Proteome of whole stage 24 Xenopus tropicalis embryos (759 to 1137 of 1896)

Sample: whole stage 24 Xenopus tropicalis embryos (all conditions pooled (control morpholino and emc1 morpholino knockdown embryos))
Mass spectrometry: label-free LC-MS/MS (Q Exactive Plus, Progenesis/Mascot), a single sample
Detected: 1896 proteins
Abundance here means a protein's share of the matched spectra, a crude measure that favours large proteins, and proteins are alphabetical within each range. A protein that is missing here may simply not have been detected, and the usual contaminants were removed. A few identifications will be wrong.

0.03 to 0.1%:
symbol	description
acadsb	Uncharacterized protein
ahnak	AHNAK nucleoprotein
apool	MICOS complex subunit
arcn1	Coatomer subunit delta
arl3.1	ADP ribosylation factor-like GTPase 3
atp5pf	ATP synthase-coupling factor 6, mitochondrial
bcap31	B-cell receptor-associated protein 31
capzb	Capping actin protein of muscle Z-line beta subunit
carm1	Coactivator-associated arginine methyltransferase 1
cd63	Tetraspanin
cdc37	Cdc37 Cell division cycle 37 homolog (S. cerevisiae)
chd4	Chromodomain helicase DNA binding protein 4
cox7a2	Cox7a2 protein
cul3	Cullin-3
dbnl	Drebrin like
eftud2	116 kDa U5 small nuclear ribonucleoprotein component
eif2s2	Eukaryotic translation initiation factor 2 subunit beta
epcam	Epithelial cell adhesion molecule
g3bp2	GTPase activating protein (SH3 domain) binding protein 2
gcsh	Glycine cleavage system H protein
glg1	Golgi glycoprotein 1
hint1	Histidine triad nucleotide-binding protein 1
hnrnpa1	Heterogeneous nuclear ribonucleoprotein A1
hspa14	Heat shock 70 kDa protein 14
iars2	Isoleucyl-tRNA synthetase 2, mitochondrial
lig1	DNA ligase
man2b1	Alpha-mannosidase
map4	Microtubule-associated protein
mcu	Mitochondrial calcium uniporter
ndufa2	NADH dehydrogenase [ubiquinone] 1 alpha subcomplex subunit 2
ndufa8	NADH dehydrogenase [ubiquinone] 1 alpha subcomplex subunit 8
ndufs4	NADH:ubiquinone oxidoreductase subunit S4
nsun2	tRNA (cytosine(34)-C(5))-methyltransferase
nup50	Nucleoporin 50kDa
pdcd5	Programmed cell death 5
pebp1	Phosphatidylethanolamine-binding protein 1
pfdn6	Uncharacterized protein
plscr1	Phospholipid scramblase
ppm1b	Ppm1b protein
psmb2	Proteasome subunit beta type
psmd4	Proteasome 26S subunit, non-ATPase 4
psmd5	Proteasome (Prosome, macropain) 26S subunit, non-ATPase, 5
ptbp1	Polypyrimidine tract binding protein 1
ptgr2	Prostaglandin reductase 2
rab18	RAB18, member RAS oncogene family
rbp2	Retinol-binding protein 2
rpl36a	ribosomal protein L36a
rps27	40S ribosomal protein S27
samm50	Sorting and assembly machinery component 50 homolog
sdr39u1	Short chain dehydrogenase/reductase family 39U, member 1
sept9	Septin 9
skp1	S-phase kinase-associated protein 1
slc25a10	Uncharacterized protein
spr	Sepiapterin reductase
TGas113e22.1	Histone H3.3
ube2v1	Ubiquitin-conjugating enzyme E2 variant 1
uqcrq	Ubiquinol-cytochrome c reductase complex III subunit VII
vps4b	Uncharacterized protein
XENTR_v90027362mg	MI domain-containing protein
XENTR_v900286801mg	H15 domain-containing protein
XENTR_v90028870mg	RCC1-like domain-containing protein
xpo7	Exportin 7
ybx2	Y-box binding protein 2

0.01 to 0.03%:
gene_name	protein_name
abracl	Costars family protein ABRACL
acot2	Acyl-CoA thioesterase 2
acot9	Acyl-CoA thioesterase 9
acsl3	Long-chain-fatty-acid--CoA ligase 3
actl6a	Actin like 6A
afg3l1p	AFG3-like AAA ATPase 1, pseudogene
agps	Alkylglycerone-phosphate synthase
aimp1	Aminoacyl tRNA synthetase complex-interacting multifunctional protein 1
aimp2	Aminoacyl tRNA synthetase complex-interacting multifunctional protein 2
aldh3a2	Aldehyde dehydrogenase
alyref	THO complex subunit 4
amdhd1	Probable imidazolonepropionase
apex1	DNA-(apurinic or apyrimidinic site) lyase
api5	Apoptosis inhibitor 5
arf4	ADP-ribosylation factor 4
arl10b	Uncharacterized protein
arl6ip5	PRA1 family protein
arpc1a	Actin-related protein 2/3 complex subunit 1A
arpc3	Actin-related protein 2/3 complex subunit 3
arpc4	Uncharacterized protein
atp1b3	Sodium/potassium-transporting ATPase subunit beta
atp5f1d	ATP synthase F(1) complex subunit delta, mitochondrial
atp5if1	ATPase inhibitor, mitochondrial
atp6v1c1	V-type proton ATPase subunit C 1
atp6v1g1	V-type proton ATPase subunit G
atxn10	Ataxin-10
atxn2l	Ataxin 2-like
Bag6	Large proline-rich protein bag6
bax	BCL2-associated X protein
bdh1	3-hydroxybutyrate dehydrogenase 1
bdh2	3-hydroxybutyrate dehydrogenase 2
bin1	Bridging integrator 1
bola2	Uncharacterized protein
bpnt1	3'(2'), 5'-bisphosphate nucleotidase 1
bub3	BUB3 mitotic checkpoint protein
c9	Complement component 9
cab39l	Calcium-binding protein 39-like
capza1	Capping actin protein of muscle Z-line alpha subunit 1
cast	Calpastatin
ccdc90b	Coiled-coil domain-containing protein 90B, mitochondrial
cdc42	Cell division cycle 42
chchd3	MICOS complex subunit
chchd6	MICOS complex subunit mic25
chmp4b	Charged multivesicular body protein 4b
cltb	Clathrin light chain
cluh	Clustered mitochondria protein homolog
cops7b	COP9 signalosome subunit 7B
copz1	Uncharacterized protein
coq3	Ubiquinone biosynthesis O-methyltransferase, mitochondrial
coq8a	Coenzyme Q8A
coq9	Ubiquinone biosynthesis protein COQ9, mitochondrial
cox6b1	Cytochrome c oxidase subunit VIb polypeptide 1 (ubiquitous)
cpt1a	Carnitine palmitoyltransferase 1A (liver)
csn8	COP9 signalosome complex subunit 8
csnk2a1	Casein kinase 2, alpha 1 polypeptide
cstf2	Cleavage stimulation factor, 3' pre-RNA, subunit 2
ctbp2	Uncharacterized protein
ctsa	Carboxypeptidase
cul1	Cullin-1
cul5	Cullin 5
cyb5a	Cytochrome b5
cyfip1	Cytoplasmic FMR1-interacting protein 1
dad1	Dolichyl-diphosphooligosaccharide--protein glycosyltransferase subunit DAD1
dctn1	Dynactin subunit 1
dctn2	Dynactin subunit 2
dcxr	Dicarbonyl/L-xylulose reductase
decr2	2,4-dienoyl-CoA reductase 2
denr	Density-regulated protein
dhodh	Dihydroorotate dehydrogenase (quinone), mitochondrial
dhrs12	Dehydrogenase/reductase (SDR family) member 12
dhx9	DEAH-box helicase 9
dpepe	Dipeptidase E
dpysl3	Dihydropyrimidinase-related protein 3
echs1	Enoyl-CoA hydratase, short chain, 1, mitochondrial
eci2	Enoyl-CoA delta isomerase 2
edc4	Enhancer of mRNA-decapping 4
eef1e1	Uncharacterized protein
eif1b	Eukaryotic translation initiation factor 1B
eif2b1	Eukaryotic translation initiation factor 2B subunit alpha
eif4h	Eif4h protein
eif5	Eukaryotic translation initiation factor 5
eml4	Echinoderm microtubule-associated protein-like 4
evpl	Envoplakin
ewsr1	EWS RNA-binding protein 1
F6PIN6	Dynein axonemal heavy chain 1
F6QCQ0	Uncharacterized protein
F6QYW4	
F6VIJ2	Uncharacterized protein
F6YSL4	Tubulin folding cofactor D
F6ZW30	Uncharacterized protein
F7AW25	Uncharacterized protein
F7D002	VWFD domain-containing protein
F7D0M7	Mesothelin
farsa	Uncharacterized protein
fbl	Fibrillarin
fkbp10	Peptidylprolyl isomerase
fubp3	Far upstream element binding protein 3
fxr1	RNA-binding protein fxr1
gaa	Glucosidase, alpha
galm	Aldose 1-epimerase
gamt	Guanidinoacetate N-methyltransferase
gbp5	Guanylate-binding protein 2
glb1l	Beta-galactosidase
glod4	Uncharacterized protein
glrx	Glutaredoxin
gmds	GDP-mannose 4,6-dehydratase
gnai3	G protein subunit alpha i3
gpd1l	Glycerol-3-phosphate dehydrogenase 1-like protein
gpx1	Glutathione peroxidase
grpel1	GrpE protein homolog
hmgcl	3-hydroxymethyl-3-methylglutaryl-CoA lyase
hmgn1	High-mobility group nucleosome binding domain 1
hnrnpc	Uncharacterized protein
hnrnpl	Heterogeneous nuclear ribonucleoprotein L
hnrnpm	Heterogeneous nuclear ribonucleoprotein M
hsd17b12	Very-long-chain 3-oxoacyl-CoA reductase
hypk	Uncharacterized protein
idh3g	Isocitrate dehydrogenase
idi1	Uncharacterized protein
ikbip	IKBKB interacting protein
kctd14	Potassium channel tetramerization domain-containing 14
khdrbs1	KH domain containing, RNA binding, signal transduction associated 1
kpna4	Importin subunit alpha
lamp2	Lysosome-associated membrane glycoprotein 2
larp1	Uncharacterized protein
ldha	L-lactate dehydrogenase
lima1	Epithelial protein lost in neoplasm beta
lin28a	Protein lin-28 homolog A
LOC100144919	Sulfotransferase
loc100145533	Uncharacterized protein
LOC100492852	IgGFc-binding protein-like
LOC100494164	14 kDa phosphohistidine phosphatase
LOC101735136	Histone cluster 1, H1d
LOC496503	Uncharacterized protein
LOC549012	Uncharacterized protein
loc728026	Novel protein similar to prothymosin, alpha
lrba	LPS responsive beige-like anchor protein
lsm14a	Protein LSM14 homolog A
lsm2	U6 snRNA-associated Sm-like protein LSm2
lsm3	LSM3 homolog, U6 small nuclear RNA and mRNA degradation-associated
lypla1	Lysophospholipase I
magoh	Mago homolog, exon junction complex core component
marcksl1	Uncharacterized protein
mccc1	Uncharacterized protein
mcm3	DNA helicase
mcm7	DNA helicase
metap1	Methionine aminopeptidase 1
mgea5	protein O-GlcNAcase
mlec	Malectin
mpc2	Mitochondrial pyruvate carrier
mrps22	Mitochondrial ribosomal protein S22
msh2	DNA mismatch repair protein
mta2	Metastasis-associated 1 family member 2
mthfd1l	Methylenetetrahydrofolate dehydrogenase (NADP+ dependent) 1-like
mydgf	C19orf10 protein
myef2	Uncharacterized protein
myh4	Myosin heavy chain
myl12b	MGC69457 protein
nadsyn1	Glutamine-dependent NAD(+) synthetase
nae1	NEDD8-activating enzyme E1 regulatory subunit
napa	N-ethylmaleimide-sensitive factor attachment protein, alpha
ncbp1	Nuclear cap-binding protein subunit 1
ndrg2	Protein NDRG2
ndufa11	NADH:ubiquinone oxidoreductase subunit A11
ndufa12	NADH dehydrogenase [ubiquinone] 1 alpha subcomplex subunit 12
ndufa3	NADH:ubiquinone oxidoreductase subunit A3
ndufa6	Uncharacterized protein
ndufab1	Acyl carrier protein
ndufb3	NADH dehydrogenase (Ubiquinone) 1 beta subcomplex, 3
ndufb4	NADH dehydrogenase (Ubiquinone) 1 beta subcomplex 4
ndufc2	NADH dehydrogenase [ubiquinone] 1 subunit C2
ndufs6	NADH dehydrogenase [ubiquinone] iron-sulfur protein 6, mitochondrial
ndufs8	NADH dehydrogenase (Ubiquinone) Fe-S protein 8, 23kDa (NADH-coenzyme Q reductase)
nedd8	LOC549727 protein
ngfr	Nerve growth factor receptor
nme4	Nucleoside diphosphate kinase
nmral1	NmrA-like family domain-containing 1
nmt2	Glycylpeptide N-tetradecanoyltransferase
nono	Uncharacterized protein
nop58	NOP58 ribonucleoprotein
npm3	Uncharacterized protein
nup160	Nucleoporin 160kDa
nup205	Uncharacterized protein
nutf2	Nuclear transport factor 2
osbp	Oxysterol-binding protein
p4ha1	Prolyl 4-hydroxylase, alpha polypeptide 1
pabpn1l	Poly(A) binding protein, nuclear 1
pafah1b2	Platelet-activating factor acetylhydrolase 1b catalytic subunit 2
pclaf	PCNA-associated factor
pdap1	Uncharacterized protein
pdlim1	PDZ and LIM domain 1
pfdn1	Prefoldin subunit 1
pgrmc1	Progesterone receptor membrane component 1
pitrm1	Presequence protease, mitochondrial
pld3	5'-3' exonuclease PLD3
pmpca	Peptidase (mitochondrial-processing) alpha
pold2	Polymerase (DNA directed), delta 2, accessory subunit
por	NADPH--cytochrome P450 reductase
ppl	Periplakin
ppp2r2a	Serine/threonine-protein phosphatase 2A 55 kDa regulatory subunit B
ppp2r5e	Serine/threonine protein phosphatase 2A regulatory subunit
ppp3cc	Serine/threonine-protein phosphatase
ppp3r1	Protein phospatase 3 regulatory subunit B alpha isoform type 1
ppp4c	Serine/threonine-protein phosphatase 4 catalytic subunit
ppp4r1	Protein phosphatase 4 regulatory subunit 1
prosc	Pyridoxal phosphate homeostasis protein
prpf8	Pre-mRNA-processing factor 8
prps2	Ribose-phosphate pyrophosphokinase 2
psmb7	Proteasome subunit beta type
psmd10	Proteasome 26S subunit, non-ATPase 10
psmd8	Proteasome 26S subunit, non-ATPase 8
psme3	Proteasome activator subunit 3
ptges2	Prostaglandin E synthase 2
puf60	LOC100145091 protein
pzp	Pregnancy-zone protein
rab11a	RAB11A, member RAS oncogene family
rab3a	RAB3A, member RAS oncogene family
rab5b	RAB5B, member RAS oncogene family
rac1	Rac family small GTPase 1
ranbp2	RAN-binding protein 2
rap1b	Ras-related protein Rap-1b
rbm8a	RNA-binding protein 8A
reep5	Receptor expression-enhancing protein
reep6	Receptor expression-enhancing protein
rmdn1	Regulator of microtubule dynamics protein 1
rnaseh2a	Ribonuclease
rnaseh2b	Ribonuclease H2 subunit B
rnaset2	Ribonuclease T2
rnls	Renalase isoform X1
rpa2	Replication protein A 32 kDa subunit
rps11	Ribosomal protein S11
rps27a	Ribosomal protein S27a
scp2	Uncharacterized protein
sec13	SEC13 homolog, nuclear pore and COPII coat complex component
sec24d	SEC24 homolog D, COPII coat complex component
sec31b	SEC31 homolog B, COPII coat complex component
sec61a1	Sec61 alpha 1 subunit (S. cerevisiae)
sec61b	Protein transport protein Sec61 subunit beta
seh1l	Nucleoporin SEH1
selenbp1	Selenium-binding protein 1
sept6	Septin 6
sf3a1	Splicing factor 3a subunit 1
sfpq	Splicing factor proline and glutamine rich
skic8	Superkiller complex protein 8
slc25a20.2	Carnitine/acylcarnitine translocase
smarca5	SWI/SNF related, matrix associated, actin dependent regulator of chromatin, subfamily a, member 5
smyd2	SET and MYND domain-containing 2
snrnp70	U1 small nuclear ribonucleoprotein 70 kDa
snrpd1	MGC69276 protein
snrpd3	Small nuclear ribonucleoprotein D3 polypeptide
snu13	NHP2-like protein 1
spcs3	Signal peptidase complex subunit 3
sptbn1	Spectrin beta chain
srl	Sarcalumenin
srsf1	Serine/arginine-rich splicing factor 1
srsf11	Serine/arginine-rich-splicing factor 11
srsf2	Serine/arginine-rich-splicing factor 2
stk39	Serine/threonine-protein kinase OSR1
stmn4	Stathmin
strap	Serine/threonine kinase receptor associated protein
sumo2	Small ubiquitin-related modifier 2
sypl1	Synaptophysin-like 1
taf15	TATA-box binding protein associated factor 15
tardbp	TAR DNA-binding protein 43
tars3	Threonine--tRNA ligase 2, cytoplasmic
tbca	Tubulin-specific chaperone A
tcea1	Transcription elongation factor A (SII), 1
tfg	Trk-fused gene
timm9	LOC100135139 protein
tm9sf2	Transmembrane 9 superfamily member
tmsb4x	Thymosin beta 4, X-linked
tomm40	Mitochondrial import receptor subunit TOM40 homolog
tpm4	Tpm3 protein
trap1	TNF receptor associated protein 1
trim28	Tripartite motif-containing 28
trim69.1	Tripartite motif-containing 69, gene 1
trmt112	tRNA methyltransferase subunit 11-2
tsn	Uncharacterized protein
ttc27	Tetratricopeptide repeat domain 27
tuba	Tubulin alpha chain
tuba3c	Tubulin alpha chain
txn2	Thioredoxin 2
u2af1	U2 small nuclear RNA auxiliary factor 1
u2af2	U2 snRNP auxiliary factor large subunit
uap1	Uncharacterized protein
ubap2	Ubiquitin associated protein 2
ube2g1	Ubiquitin-conjugating enzyme E2 G1
ube2m	NEDD8-conjugating enzyme Ubc12
ube3a	Ubiquitin-protein ligase E3A
ubl4a	Ubiquitin-like protein 4A
ubqln4	Ubiquilin 4
ugp2	UTP--glucose-1-phosphate uridylyltransferase
uhrf1	E3 ubiquitin-protein ligase UHRF1
unc45b	Protein unc-45 homolog B
upf1	UPF1 regulator of nonsense transcripts homolog
upk3a	Uroplakin 3A
uqcr10	Ubiquinol-cytochrome c reductase complex (7.2 kD) (Ucrc)
uqcrfs1	Cytochrome b-c1 complex subunit Rieske, mitochondrial
vamp3	Vesicle associated membrane protein 3
vdac1	Voltage-dependent anion channel 1
vps29	Vacuolar protein sorting-associated protein 29
XENTR_v900258941mg	Protein phosphatase 1G
XENTR_v90026101mg	YTH domain-containing family protein
XENTR_v90027043mg	Eukaryotic translation initiation factor 4 gamma 2
XENTR_v90028426mg	ER membrane protein complex subunit 1
XENTR_v90028456mg	Tubulin--tyrosine ligase-like protein 12 SET-like domain-containing protein
XENTR_v90028945mg	Major vault protein
XENTR_v90028982mg	COP9 signalosome complex subunit 6
XENTR_v90029136mg	Beta/gamma crystallin 'Greek key' domain-containing protein
XENTR_v90029514mg	Histone H2A
XENTR_v90029538mg	Histone H2B
XENTR_v90029597mg	Elongation factor Tu, mitochondrial
XENTR_v90030169mg	Phospholipid/glycerol acyltransferase domain-containing protein
XENTR_v90030278mg	NADH-cytochrome b5 reductase 2
xrcc6	Uncharacterized protein
zmcm6	Zygotic DNA replication licensing factor mcm6